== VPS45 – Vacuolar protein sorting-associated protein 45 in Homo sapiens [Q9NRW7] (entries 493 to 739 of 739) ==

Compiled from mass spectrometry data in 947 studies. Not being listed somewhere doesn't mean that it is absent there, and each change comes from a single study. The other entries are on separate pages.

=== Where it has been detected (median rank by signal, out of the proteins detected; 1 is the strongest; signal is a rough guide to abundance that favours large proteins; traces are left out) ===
* cardiac endothelial cells | rank 3600 of 8400 (1 study)
* dermal lymphatic endothelial cells | rank 2700 of 4600 (1 study)
* K029A cells | rank 3200 of 6600 (1 study)
* LPS141 cells | rank 3300 of 6600 (1 study)
* epidermis of skin equivalent | rank 2400 of 3700 (1 study)
* DKFZ-BT66 cells | rank 3000 of 5700 (1 study)
* MV4-11 cells | rank 3400 of 7000 (4 studies, 2800 to 3500)
* ovarian carcinoma | rank 2700 of 4400 (1 study)
* CHME3 cells | rank 2500 of 3800 (1 study)
* liver | rank 2800 of 5000 (12 studies, middle half 2500 to 3100)
* coronary artery endothelial cells | rank 2800 of 4800 (2 studies, 2500 to 3000)
* hepatocytes | rank 2700 of 4500 (3 studies, 2000 to 2800)
* peripheral blood leukemia cells | rank 3000 of 5600 (3 studies, 3000 to 3200)
* RCC4 cells | rank 3200 of 6300 (1 study)
* kidney | rank 2700 of 4500 (3 studies, 1700 to 2900)
* interventricular septum | rank 3000 of 5400 (1 study)
* peripheral blood leukocytes | rank 2600 of 4100 (1 study)
* iPSC-derived podocytes | rank 2400 of 3400 (1 study)
* monocyte-derived mature dendritic cells (Homo sapiens with Human alphaherpesvirus 1) | rank 2500 of 3900 (1 study)
* monocyte-derived mature dendritic cells | rank 2500 of 3900 (1 study)
* blood outgrowth endothelial cells | rank 3700 of 8300 (1 study)
* lymphoma cell lines | rank 3900 of 9100 (1 study)
* femoral artery | rank 2500 of 3600 (1 study)
* colorectal adenoma | rank 3200 of 6300 (2 studies, 2900 to 3600)
* brain endothelial cells | rank 3800 of 8500 (1 study)
* lung endothelial cells | rank 3800 of 8500 (1 study)
* pelvis | rank 3000 of 5400 (1 study)
* acute myeloid leukemia cells | rank 2700 of 4300 (1 study)
* EGI-1 cells | rank 3200 of 5800 (1 study)
* U1 cells (Homo sapiens with Human immunodeficiency virus 1) | rank 3300 of 6400 (1 study)
* liver metastasis | rank 3500 of 7000 (1 study)
* oral squamous cell carcinoma | rank 2800 of 4600 (1 study)
* heart | rank 2700 of 4300 (2 studies, 2700 to 2800)
* IGROV1 cells | rank 3000 of 5200 (1 study)
* WM239A cells | rank 3500 of 7200 (1 study)
* KM12SM cells | rank 3400 of 6700 (1 study)
* SK-MEL-2 cells | rank 3400 of 6600 (1 study)
* AML blasts | rank 3200 of 5800 (2 studies, 2900 to 3500)
* LP-1 cells | rank 3800 of 8100 (1 study)
* kidney endothelial cells | rank 3900 of 8500 (1 study)
* CD4+ CAR-T cells | rank 3000 of 5100 (1 study)
* endothelial colony forming cells | rank 3800 of 8300 (1 study)
* ME-1 cells | rank 3200 of 5800 (1 study)
* retinal pigment epithelium | rank 3600 of 7100 (1 study)
* naive pluripotent stem cells | rank 2800 of 4300 (1 study)
* JJN-3 cells | rank 3900 of 8400 (1 study)
* skull | rank 2800 of 4200 (2 studies, 2100 to 3400)
* IMR-90 cells | rank 3700 of 7500 (1 study)
* peripheral blood AML blasts | rank 3200 of 5500 (1 study)
* RPMI-8226 cells | rank 3400 of 6200 (2 studies)
* mature monocyte-derived dendritic cells | rank 2600 of 3800 (1 study)
* neutrophils | rank 3100 of 5000 (1 study)
* SK-N-BE(2) cells (Homo sapiens with Human alphaherpesvirus 3) | rank 3200 of 5600 (1 study)
* colon | rank 2900 of 4400 (3 studies, 2700 to 3800)
* MelJuSo cells | rank 3500 of 6700 (1 study)
* monocyte-derived mature dendritic cells (Homo sapiens with Human alphaherpesvirus 2) | rank 2700 of 3900 (1 study)
* AC16 cells (Homo sapiens with Severe acute respiratory syndrome coronavirus 2) | rank 2900 of 4400 (1 study)
* HCT-15 cells | rank 3200 of 5400 (1 study)
* SIG-M5 cells | rank 3400 of 5800 (1 study)
* OVCAR-8 cells | rank 3500 of 6300 (2 studies, 3200 to 3800)
* NB4 cells | rank 3100 of 4900 (2 studies, 2600 to 3600)
* colon organoids | rank 3300 of 5400 (2 studies, 2300 to 4300)
* blood neutrophils | rank 3200 of 5000 (1 study)
* UT-7 cells | rank 3400 of 5900 (1 study)
* T2 cells | rank 3100 of 4700 (1 study)
* KM12L4a cells | rank 3400 of 5600 (1 study)
* DKFZ-BT40 cells | rank 3400 of 5600 (1 study)
* liver spheroids | rank 3500 of 5900 (1 study)
* A549-ACE2 cells (Homo sapiens with Severe acute respiratory syndrome-related coronavirus) | rank 3500 of 5700 (1 study)
* stem cell-derived cerebral organoids | rank 3400 of 5600 (1 study)
* naive T cells | rank 3400 of 5400 (1 study)
* KBM-7 cells | rank 4000 of 7500 (1 study)
* KG-1a cells | rank 3600 of 6000 (1 study)
* intestinal organoid monolayers (Homo sapiens with microbial community) | rank 3700 of 6300 (1 study)
* MOLM-13 cells | rank 3500 of 5800 (3 studies, 1700 to 4000)
* MOLT-4 cells | rank 3700 of 6100 (1 study)
* anterior lens capsule | rank 3500 of 5500 (1 study)
* JHOC-5 cells | rank 3900 of 6900 (2 studies, 3200 to 4600)
* blastocyst | rank 3600 of 5800 (1 study)
* transplanted colon organoids | rank 3800 of 6700 (1 study)
* SD-1 cells | rank 3600 of 5700 (1 study)
* HPAC cells | rank 3700 of 6100 (1 study)
* Panc-1 cells | rank 3800 of 6600 (5 studies, 3500 to 4200)
* colon goblet cells | rank 3900 of 6800 (1 study)
* SKM-1 cells | rank 3700 of 6000 (1 study)
* EOL-1 cells | rank 3700 of 5900 (1 study)
* PLB-985 cells | rank 3700 of 5900 (1 study)
* HUVEC-CS cells | rank 3700 of 5900 (1 study)
* ML-2 cells | rank 3700 of 5800 (1 study)
* tonsil | rank 3400 of 5000 (1 study)
* KG-1 cells | rank 3800 of 6000 (1 study)
* memory T cells | rank 3600 of 5500 (1 study)
* OCI-AML5 cells | rank 3700 of 5900 (1 study)
* MEG-01 cells | rank 4200 of 7300 (2 studies, 4000 to 4300)
* VL-17A cells | rank 3900 of 6100 (1 study)
* HEL cells | rank 3700 of 5500 (1 study)
* iPSC-derived midbrain progenitor cells | rank 4100 of 6700 (1 study)
* AsPC-1 cells | rank 4100 of 6700 (1 study)
* A549 cells (Homo sapiens with Influenza B virus) | rank 3700 of 5300 (1 study)
* EBC-1 cells | rank 4400 of 7100 (1 study)
* OCI-AML2 cells | rank 4100 of 6100 (1 study)
* cultured breast cell line | rank 4700 of 6900 (1 study)

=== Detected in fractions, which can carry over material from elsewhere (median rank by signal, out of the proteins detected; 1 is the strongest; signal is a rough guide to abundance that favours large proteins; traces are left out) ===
* NB-EBC1 cells, plasma membrane | rank 440 of 5000 (1 study)
* IMR-5 cells, plasma membrane | rank 480 of 4500 (1 study)
* SK-BR-3 cells, membranes | rank 370 of 2500 (1 study)
* HEK293 cells, exported nanoparticle-condensate complexes | rank 400 of 2500 (1 study)
* A549 cells, late endosomes (Homo sapiens with Influenza A virus) | rank 760 of 7200 (1 study)
* fibroblasts, organelles | rank 740 of 6700 (1 study)
* red blood cells, membranes | rank 300 of 1100 (1 study)
* SK-N-BE(2)-C cells, plasma membrane | rank 640 of 4900 (1 study)
* fibroblasts, organelles (Homo sapiens with Murine respirovirus) | rank 760 of 6700 (1 study)
* NBL-S cells, plasma membrane | rank 670 of 4800 (1 study)
* Kelly cells, plasma membrane | rank 590 of 3400 (1 study)
* SH-SY5Y cells, plasma membrane | rank 700 of 4600 (1 study)
* K562 cells, lysosomes | rank 640 of 3700 (1 study)
* lung adenocarcinoma cell lines, membranes | rank 500 of 2200 (1 study)
* NGP cells, plasma membrane | rank 800 of 5500 (1 study)
* ARPE-19 cells, late endosomes | rank 540 of 2400 (1 study)
* A549 cells, early endosomes (Homo sapiens with Influenza A virus) | rank 1000 of 7400 (1 study)
* PC-3 cells, membranes | rank 820 of 4600 (1 study)
* neuroblastoma xenograft, plasma membrane | rank 800 of 4300 (1 study)
* ARPE-19 cells, early endosomes | rank 630 of 2600 (1 study)
* K562 cells, lysosomal insoluble fraction | rank 850 of 3600 (1 study)
* HEK293T cells, extracellular vesicles | rank 920 of 4200 (1 study)
* SK-N-AS cells, plasma membrane | rank 960 of 4400 (1 study)
* angular gyrus, Sarkosyl-soluble fraction | rank 920 of 4000 (1 study)
* rhabdomyosarcoma cells, membranes | rank 1000 of 4500 (1 study)
* retinal pigment epithelium, mitochondria-enriched fraction | rank 1100 of 4100 (1 study)
* HEK293T cells, REEP5-positive ER membrane vesicles | rank 1000 of 3700 (1 study)
* NLF cells, plasma membrane | rank 1200 of 4300 (1 study)
* HEK293 cells, mitochondria | rank 1500 of 7000 (2 studies, 1200 to 1900)
* glioblastoma cells, mitochondria-associated membranes | rank 1700 of 7500 (1 study)
* SW480 cells, culture medium | rank 1400 of 5100 (1 study)
* iPSC-derived cardiac fibroblast matrix, decellularized extracellular matrix | rank 1500 of 5700 (1 study)
* cerebral cortex, microvessels | rank 1600 of 6100 (1 study)
* angular gyrus, sarkosyl-insoluble fraction | rank 1900 of 7500 (1 study)
* metastatic melanoma tissue, extracellular vesicles | rank 1800 of 6000 (1 study)
* HEK293T cells, microsomes | rank 1800 of 6400 (1 study)
* engineered vascular tissue, ECM-enriched extract (guanidine) | rank 2300 of 7800 (1 study)

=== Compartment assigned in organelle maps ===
* endosome | U2OS cells
* Golgi apparatus | fibroblasts

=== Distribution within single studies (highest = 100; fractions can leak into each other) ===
* HCC2157 cells 100, MDA-MB-453 cells 86, SUM185PE cells 78, HCC1599 cells 70, down to HCC1937 cells 54
* SET-2 cells 100, MM6 cells 94, THP-1 cells 90, OCI-AML3 cells 88, down to RS4;11 cells 31
* SK-BR-3 cells membranes 100, PNT2 cells membranes 31, Caco-2 cells membranes 21
* SNU-182 cells 100, SNU-387 cells 63, PLC/PRF/5 cells 52, HuH-1 cells 42, down to Huh7 cells 28
* MCF7 cells 100, BLM cells 41, NCI-H1975 cells 41, NCI-H2030 cells 40, down to Jurkat cells 27
* SW1990 cells 100, MIA PaCa-2 cells 36, PANC-1 cells 30, HPAC cells 28, down to Panc 10.05 cells 23
* SNU-182 cells 100, SNU-387 cells 63, PLC/PRF/5 cells 52, HuH-1 cells 43, down to Huh7 cells 28
* NIH:OVCAR-3 cells 100, KURAMOCHI cells 95, OVSAHO cells 80, CaOV3 cells 72, down to JHOC-5 cells 38
* fractions of HEK293T cells: REEP5-positive ER membrane vesicles 100, microsomes 73, whole 34
* fractions of HEK293T cells: SEC61b-positive ER membrane vesicles 100, microsomes 70, whole 29

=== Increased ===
* adipogenic differentiation (14 days) vs undifferentiated — human bone marrow-derived mesenchymal stromal cells expanded in culture — 1.7x (n=5)
* day 70 vs day 0 of differentiation — human cerebral organoids derived from stem cells — 1.3x (n=4)
* day 120 vs day 0 of differentiation — human cerebral organoids derived from stem cells — 1.3x (n=4)
* cortical organoids (IDMA medium) vs undifferentiated iPSCs — 10-week cortical organoids differentiated from human induced pluripotent stem cells vs human induced pluripotent stem cells (UCLiOO017-A-1 line) — 3.4x (n=3)
* cortical organoids (BrainPhys medium) vs undifferentiated iPSCs — 10-week cortical organoids differentiated from human induced pluripotent stem cells vs human induced pluripotent stem cells (UCLiOO017-A-1 line) — 2.4x (n=3)
* covalent PIN1 inhibitor CL71 vs DMSO — cultured human cells — 1.3x (n=2)
* 14 days of differentiation (PBS) vs undifferentiated — human neural stem cells differentiated in culture for 14 days vs human neural stem cells in culture — 1.5x (n=3)
* 30 days of differentiation vs undifferentiated stem cells — human neocortex-derived neuroepithelial stem cell cultures — 1.9x (n=3)
* 60 days of differentiation vs undifferentiated stem cells — human neocortex-derived neuroepithelial stem cell cultures — 1.6x (n=3)
* 90 days of differentiation vs undifferentiated stem cells — human neocortex-derived neuroepithelial stem cell cultures — 1.7x (n=3)
* Httex1 72Q-GFP vs GFP alone — urea-soluble insoluble fraction of human HEK293 cells transfected with huntingtin exon 1 constructs — 6x (n=3)
* TSPAN3 overexpression vs CD63 overexpression — extracellular vesicles from human HEK-293T cells — 1.7x (n=3)
* MG132 vs DMSO in cysteine-free medium — human HEK293T cells — 1.7x (n=4)
* LYSET knockout vs wild type — lysosomes purified from human HEK293T cells — 2x (n=3)
* HNF4A DNA-binding domain deletion vs wild type, at day 9 — hepatic progenitor cells (day 9 of differentiation) derived from human embryonic stem cells — quantified only in Day 9 DBD mutant (n=4)
* HNF4A SUMO consensus motif mutant (K365R, D367A) vs wild type, at day 9 — hepatic progenitor cells (day 9 of differentiation) derived from human embryonic stem cells — quantified only in Day 9 SUMO mutant (n=4)
* venetoclax-azacitidine resistant subline vs parental — human HL-60 acute myeloid leukemia cells — 1.6x (n=4)
* induced hepatocytes vs iPSCs, both control — induced hepatocytes differentiated from human iPSCs in culture vs human induced pluripotent stem cells — 1.7x (n=5)
* Ngn2-induced neurons (18 days) vs hiPSCs — human hiPSC-derived Ngn2-induced neurons vs human hiPSCs — 4.2x (n=2)
* day 8 vs day 0 of neuronal differentiation — H9 human embryonic stem cells differentiating into induced neurons by NGN2 induction — 1.3x (n=2)
* day 10 vs day 0 of neuronal differentiation — H9 human embryonic stem cells differentiating into induced neurons by NGN2 induction — 1.3x (n=2)
* day 12 vs day 0 of neuronal differentiation — H9 human embryonic stem cells differentiating into induced neurons by NGN2 induction — 1.4x (n=2)
* 9 days of differentiation vs undifferentiated iPSCs — human iPSC-derived NGN2-induced glial-free excitatory neurons (igNeurons) differentiated from iPSCs — 2.2x (n=3)
* day 40 neurons vs undifferentiated iPSCs — human iPSC-derived NGN2-induced glial-free excitatory neurons (igNeurons) differentiated from iPSCs — 3.7x (n=3)
* iPSC-derived endothelial cells (day 21) vs undifferentiated iPSCs — human iPSC-derived endothelial cells vs human induced pluripotent stem cells — 1.9x (n=3)
* day 14 of neuronal differentiation vs undifferentiated iPSCs — human KOLF2.1J iPSCs differentiated into neurons in culture — 1.5x (n=5)
* day 21 of neuronal differentiation vs undifferentiated iPSCs — human KOLF2.1J iPSCs differentiated into neurons in culture — 1.8x (n=5)
* day 28 of neuronal differentiation vs undifferentiated iPSCs — human KOLF2.1J iPSCs differentiated into neurons in culture — 1.8x (n=5)
* day 9 of differentiation vs day 0 iPSCs — human Ff-I01 iPSCs differentiated into hepatocyte-like cells in 2D culture — 1.4x (n=3)
* day 11 of differentiation vs day 0 iPSCs — human Ff-I01 iPSCs differentiated into hepatocyte-like cells in 2D culture — 1.4x (n=3)
* day 13 of differentiation vs day 0 iPSCs — human Ff-I01 iPSCs differentiated into hepatocyte-like cells in 2D culture — 1.6x (n=3)
* day 17 of differentiation vs day 0 iPSCs — human Ff-I01 iPSCs differentiated into hepatocyte-like cells in 2D culture — 1.6x (n=2)
* PMA vs untreated, in SNORD127-inactivated cells — human K562 cells with SNORD127 gene inactivated — 1.6x (n=3)
* day 15 of differentiation vs day 0, wild type — human LUHMES cells differentiated towards neurons in culture — 2.1x (n=3)
* CL1-5 cell line vs CL1-0 cell line — membrane proteins from human lung adenocarcinoma cell lines — 1.5x (n=3)
* TGF-β1 (10 days) vs untreated — human MCF10A cells — 1.3x (n=2)
* neural progenitor cells vs pluripotent stem cells — neural progenitor cells differentiated from human induced pluripotent stem cells vs human induced pluripotent stem cells — 2.1x (n=6)
* day 8 vs day 0 of neuronal induction, 2D culture — human ReNcell neural stem cells differentiated into neurons — 1.4x (n=2)
* day 18 vs day 0 of neuronal induction, 2D culture — human ReNcell neural stem cells differentiated into neurons — 1.3x (n=2)
* 2 days after wounding vs 1 day after wounding — full-thickness skin biopsies from leg wounds of healthy older adults — 1.7x (n=14)
* 7 days after wounding vs 1 day after wounding — full-thickness skin biopsies from leg wounds of healthy older adults — 1.4x (n=14)
* MVA infection (4 h) vs mock-infected (4 h) — PMA-differentiated human THP-1 macrophages — 1.5x (n=2)
* MVA infection (12 h) vs mock-infected (12 h) — PMA-differentiated human THP-1 macrophages — 1.7x (n=2)
* MVA infection with cytosine arabinoside (12 h) vs mock-infected (12 h) — PMA-differentiated human THP-1 macrophages — 1.6x (n=2)
* PMA-differentiated M0 macrophages vs undifferentiated THP-1 monocytes — PMA-differentiated human THP-1 macrophages vs human THP-1 cells — 2.1x (n=3)
* 2% DMSO vs N2B27 medium without DMSO — human naive pluripotent stem cells differentiated in 2D culture toward trophectoderm — 1.6x

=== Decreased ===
* SARS-CoV-2 infection vs mock — primary human brain astrocytes cultured from healthy cortical tissue — 1.4x (n=3)
* neoplastic parenchyma vs histologically healthy acinar parenchyma — microdissected parenchymal regions of pancreas from pancreatic ductal adenocarcinoma patients — 1.9x (n=9)
* cerebral amyloid angiopathy vs non-demented controls (Braak 0-3) — frontal cortex tissue homogenates from human donors — 1.6x (n=5)
* 5 µM FRB56 vs untreated — patient-derived GNS166 glioma stem cells cultured as adherent neural stem cell cultures — 1.5x (n=4)
* 25 µM mitragynine (24 h) vs DMSO vehicle — human HT-29 colorectal adenocarcinoma cells — 1.9x (n=5)
* acinar cell carcinoma vs normal — formalin-fixed paraffin-embedded pancreas tissue from people — 1.6x (n=9)
* pancreatoblastoma vs normal — formalin-fixed paraffin-embedded pancreas tissue from people — 1.6x (n=9)
* Semliki Forest virus infection vs mock — human THP-1 cells — 2.2x (n=4)

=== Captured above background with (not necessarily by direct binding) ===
* FLAG-SPSB1 pull-down vs empty vector pull-down — anti-FLAG pull-downs from human 293FT cells — 2.7x (n=4)
* CLN3-HA pull-down in complete medium vs control pull-down — anti-HA immunoprecipitates from human ARPE19 cells with doxycycline-inducible CLN3-HA — quantified only in CLN3 basal (n=3)
* TMEM192-HA Lyso-IP of wild type cells vs cells without HA tag — anti-HA Lyso-IP from human ARPE19 cells — quantified only in wild type (n=4)
* mEGFP-STXBP5 VAMP-like domain pull-down vs mEGFP alone — GFP-nanobody pull-downs from human endothelial cells expressing mEGFP-tagged proteins — quantified only in VLD pull-down (n=3)
* CD47 pull-down vs control vector — anti-HA pull-downs from human glioblastoma cells — quantified only in CD47 full length (n=3)
* HA lysosome IP vs FLAG control IP, both DMSO-treated — lysosome immunoprecipitates (LysoIP, HA-tagged) from patient-derived glioblastoma stem-like cells vs FLAG-tag control immunoprecipitates from patient-derived glioblastoma stem-like cells — 3.7x (n=4)
* HA lysosome IP vs FLAG control IP, both mepazine-treated — lysosome immunoprecipitates (LysoIP, HA-tagged) from patient-derived glioblastoma stem-like cells vs FLAG-tag control immunoprecipitates from patient-derived glioblastoma stem-like cells — 2.8x (n=4)
* wild-type Sec61b pull-down vs control pull-down — Sec61b pull-downs from human HEK293 cells — quantified only in Sec61b WT (n=2)
* FLAG-ACAD11 pull-down vs empty vector control pull-down — anti-FLAG pull-downs from human HEK293 cells — 9.1x (n=5)
* Kir2.1 Δ314-315 mutant BioID vs transmembrane control BioID — BirA*-FLAG bait BioID streptavidin pull-downs from human Flp-In T-REx 293 cells — 3x (n=3)
* DOR-APEX2 pull-down vs cytoplasmic GFP-APEX2 pull-down, both with non-targeting siRNA — streptavidin pull-downs of APEX2-biotinylated proteins from human HEK293 Flp-In cells — 2.1x (n=3)
* EGFP-MAST1 truncation mast27 pull-down vs EGFP alone — GFP-Trap pull-downs from human HEK293 cells overexpressing EGFP-tagged constructs — 37x (n=3)
* EGFP-MAST1 truncation mast116 pull-down vs EGFP alone — GFP-Trap pull-downs from human HEK293 cells overexpressing EGFP-tagged constructs — 40x (n=3)
* EGFP-MAST1 truncation mast168 pull-down vs EGFP alone — GFP-Trap pull-downs from human HEK293 cells overexpressing EGFP-tagged constructs — 42x (n=3)
* TMEM192-3xHA vs TMEM192-2xFLAG IP, in parental cells — lysosome immunoprecipitations from human 293T cells expressing tagged TMEM192 — 13x (n=4)
* TMEM192-3xHA vs TMEM192-2xFLAG IP, in TECPR2 mutant cells — lysosome immunoprecipitations from human 293T cells expressing tagged TMEM192 — 9.9x (n=4)
* endosome APEX2 (2xFYVE) vs cytosolic APEX2 (NES) — streptavidin pull-downs of APEX2-biotinylated proteins from human HEK293T cells — 2.7x (n=3)
* Af1521 beads vs empty beads, with wild-type PARP14 expressed — Af1521 macrodomain pull-downs from human HEK293T cells expressing YFP-PARP14 vs empty control-bead pull-downs from human HEK293T cells expressing YFP-PARP14 — 8.1x (n=5, technical repeats)
* Af1521 beads vs empty beads, with macrodomain 1 mutant PARP14 expressed — Af1521 macrodomain pull-downs from human HEK293T cells expressing YFP-PARP14 vs empty control-bead pull-downs from human HEK293T cells expressing YFP-PARP14 — 9.4x (n=5, technical repeats)
* wild-type ZFP36L1-APEX2 pull-down vs GFP-APEX2 control — streptavidin pull-downs of APEX2-labelled proteins from human HEK293T cells expressing APEX2 fusion constructs — 2x (n=3)
* PLD3-FLAG pull-down vs untagged PLD3 control — anti-FLAG pull-downs from human HEK293T cells co-expressing PLD3 and FICD — quantified only in PLD3-FLAG bait (n=3)
* mEGFP-SEC22B pull-down vs mEGFP alone pull-down — GFP-Trap pull-downs from lentivirally transduced human HUVECs — 14x (n=3)
* GFP-TSPN6 pull-down vs GFP alone — anti-GFP pull-downs from human MCF-7 cells overexpressing GFP-tagged proteins vs anti-GFP pull-downs from human MCF-7 cells overexpressing GFP — 93x (n=4)
* galectin-9 IP vs isotype IgG IP — anti-galectin-9 immunoprecipitates from human monocyte-derived dendritic cells vs anti-IgG isotype control immunoprecipitates from human monocyte-derived dendritic cells — 11x (n=3)
* IFNAR1-TurboID vs Lyn11-GFP-TurboID, both with IFN-α2 for 20 min — streptavidin pull-downs of biotinylated proteins from human MRC-5/hTERT lung fibroblasts expressing TurboID fusions — quantified only in IFNAR1 20 min (n=3)
* LAMTOR1-GFP pull-down vs GFP alone, in USP32 wild-type cells — GFP-Trap pull-downs from transfected human RPE-1 cells — quantified only in USP32 WT (n=3)
* YFP-PML pull-down vs wild-type control pull-down, both treated with 1 uM arsenic for 2 h — anti-GFP nanobody pull-downs from nuclear extracts of human U2OS cells — 2.5x (n=4)
* Rab27a-APEX2 pull-down vs NES-APEX2 pull-down — streptavidin pull-downs of biotinylated proteins from human umbilical vein endothelial cells (HUVEC) — 2.2x (n=3)
* Rab3b-APEX2 pull-down vs NES-APEX2 pull-down — streptavidin pull-downs of biotinylated proteins from human umbilical vein endothelial cells (HUVEC) — 2.3x (n=3)

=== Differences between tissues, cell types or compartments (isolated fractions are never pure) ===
* late vs early endosomes, infected without amphotericin B — Homo sapiens A549 cells — 1.5x higher (n=3)
* density fraction 4 (endo-lysosomal-enriched EVs) vs fraction 1 (plasma membrane-enriched EVs) — extracellular vesicles isolated by density gradient from postmortem brain tissue of individuals with Alzheimer's disease — 1.9x higher (n=8)
* density fraction 8 vs fraction 1 — extracellular vesicles isolated by density gradient from postmortem brain tissue of individuals with Alzheimer's disease — 2.1x higher (n=5)
* membrane/organelle fraction vs cytosol, resting cells — Homo sapiens CD4+ T cells — 1.7x higher (n=3)
* fibroblasts vs iPSCs — Homo sapiens — 1.4x higher (n=3)
* nuclear vs cytoplasmic fraction, mock-infected — Homo sapiens foreskin fibroblasts — 1.6x lower (n=3)
* microsomes vs cell lysate — human HEK293T cells expressing cleavable epitope-tagged REEP5 — 2.1x higher (n=3)
* microsomes vs cell lysate — human HEK293T cells expressing cleavable epitope-tagged SEC61b — 2.3x higher (n=3)
* MCF-7 vs HEK293 cells — Homo sapiens — 3.6x higher (n=3)
* MoVes vs small EVs — extracellular vesicles from human MDA-MB-231 breast cancer cells — 1.8x lower (n=3)
* RKO cells vs iPSCs — Homo sapiens — 1.3x lower (n=3)

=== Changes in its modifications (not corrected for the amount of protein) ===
* K418 acetylation (Q9NRW7): HDAC3 knockout with catalytically inactive HDAC3 vs wild type — human HAP1 cells — 1.5x lower (n=3)
* S441 phosphorylation (Q9NRW7): 30 min anti-IgM stimulation vs unstimulated, both with DMSO solvent — human BL-2 Burkitt lymphoma cells — 3.1x higher (n=2)